## pmt-1 Phosphoethanolamine N-methyltransferase 1, Caenorhabditis elegans

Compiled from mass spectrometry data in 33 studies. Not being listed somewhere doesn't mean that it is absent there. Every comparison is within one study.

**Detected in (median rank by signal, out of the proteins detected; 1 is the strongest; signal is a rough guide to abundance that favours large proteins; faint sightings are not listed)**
larva; rank 320 of 3300 (1 study)
whole animal; rank 400 of 4300 (5 studies, 280 to 710)
adult worm; rank 280 of 2100 (1 study)
whole body; rank 450 of 5100 (9 studies, middle half 370 to 670)
gravid adult; rank 470 of 3400 (1 study)
L4 larva; rank 590 of 3800 (2 studies, 310 to 870)
young adult; rank 530 of 3000 (4 studies, 220 to 1100)
gonad; rank 510 of 2500 (1 study)
whole organism; rank 770 of 4100 (6 studies, 310 to 1100)
intestine; rank 550 of 2100 (1 study)
whole worm; rank 660 of 1400 (1 study)
dauer larva; rank 2000 of 3100 (1 study)

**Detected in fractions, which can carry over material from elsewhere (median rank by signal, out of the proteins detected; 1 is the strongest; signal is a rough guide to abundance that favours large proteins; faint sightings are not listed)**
whole animal, insoluble fraction; rank 460 of 3900 (1 study)
L4 larva, mitochondria; rank 960 of 5900 (1 study)
whole-animal lysate, soluble fraction; rank 1100 of 4000 (1 study)

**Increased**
L3 larvae (exiting dauer) vs dauer larvae — whole daf-2(e1370) mutant Caenorhabditis elegans larvae — 60-fold (n=3)
added Sip1 vs no added chaperone — insoluble fraction of lysate from non-synchronized hsp-17 deletion Caenorhabditis elegans heated at 37 °C — 2.8-fold (n=4)
vhl-1(ok161) mutant vs wild type — young adult Caenorhabditis elegans worms — 2.5-fold (n=3)

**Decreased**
adult day 10 vs adult day 1 — single whole adult Caenorhabditis elegans worms — 34-fold (n=10)
adult day 5 vs adult day 1 — single whole adult Caenorhabditis elegans worms — 5.1-fold (n=11)
adult day 10 vs adult day 5 — single whole adult Caenorhabditis elegans worms — 6.8-fold (n=10)
UV-B (60 mJ/cm2, 6 h) vs mock treatment — whole L1 larvae of Caenorhabditis elegans (wild type N2) — 7.2-fold (n=5)
UV-B (60 mJ/cm2, 6 h) vs mock treatment — whole L1 larvae of Caenorhabditis elegans lin-52(n771) mutants — 6.3-fold (n=5)
day 6 vs day 0, wild type — insoluble protein aggregates from Caenorhabditis elegans — 6.1-fold (n=3)
day 5 vs day 1 of adulthood, wild type — whole adult C. elegans worms — 2.2-fold (n=4)
day 15 vs day 1 of adulthood, wild type — whole adult C. elegans worms — 3.8-fold (n=4)
ncl-1 RNAi vs control RNAi at adult day 2 — whole adult Caenorhabditis elegans worms fed E. coli HT115 — 2.3-fold (n=5)
adult day 12 vs adult day 2, both control RNAi — whole adult Caenorhabditis elegans worms fed E. coli HT115 — 7.4-fold (n=5)
metformin (100 mM) vs untreated, in wild-type worms — whole wild-type Caenorhabditis elegans worms grown on E. coli — 2.1-fold (n=3)
cisplatin (300 ug/ml, 6 h) vs untreated, in sek-1 mutants — 1-day-old adult Caenorhabditis elegans sek-1 mutant worms — 1.6-fold (n=4)